**Gallus gallus BAG1 (BAG family molecular chaperone regulator 1) [F1NPL0]**

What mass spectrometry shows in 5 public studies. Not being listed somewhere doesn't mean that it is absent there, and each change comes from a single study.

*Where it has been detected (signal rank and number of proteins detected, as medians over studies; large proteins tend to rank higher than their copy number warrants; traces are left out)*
- DT40 cells | rank 1900 of 6100 (1 study)
- chondrogenic micromass culture | rank 2600 of 5900 (1 study)
- midbrain | rank 3000 of 5800 (1 study)
- bursa of Fabricius (Gallus gallus with Reticuloendotheliosis virus) | rank 3100 of 5600 (1 study)
- brain | rank 3800 of 6300 (1 study)

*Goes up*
- day 15 vs day 1 of chondrogenic culture, in chondrogenic micromass cultures from chicken embryonic limb bud chondroprogenitor cells: 2.2× (n=3)
- day 6 vs day 1 of chondrogenic culture, in chondrogenic micromass cultures from chicken embryonic limb bud chondroprogenitor cells: 2.2× (n=3)